Zea mays Glutathione peroxidase (LOC100273297)

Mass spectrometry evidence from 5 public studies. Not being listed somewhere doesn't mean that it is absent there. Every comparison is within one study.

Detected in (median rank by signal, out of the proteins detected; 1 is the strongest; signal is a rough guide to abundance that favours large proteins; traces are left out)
- leaf (Zea mays with Bipolaris maydis); no. 340 of 680 (1 study)
- callus; no. 910 of 1400 (1 study)

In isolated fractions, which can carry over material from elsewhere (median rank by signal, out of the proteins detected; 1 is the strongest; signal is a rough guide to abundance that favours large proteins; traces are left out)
- leaf, depleted of abundant proteins; no. 110 of 2100 (1 study)
- root apoplast, apoplastic fluid; no. 300 of 1200 (1 study)

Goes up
- callus induced in culture from immature zygotic embryos of maize Tuxpeño VS-535 vs immature zygotic embryos of maize Tuxpeño VS-535; callus induced from immature embryo (one month) vs immature embryo: quantified only in Callus from immature (n=3)
- leaves of drought-tolerant popcorn inbred line L71 (Zea mays var. everta); water stress vs well-watered: quantified only in tolerant stressed (n=3)
- RuBisCO-depleted leaf extracts of maize inbred B73; drought (10 days) vs well-watered, in inbred B73: 1.9× (n=3)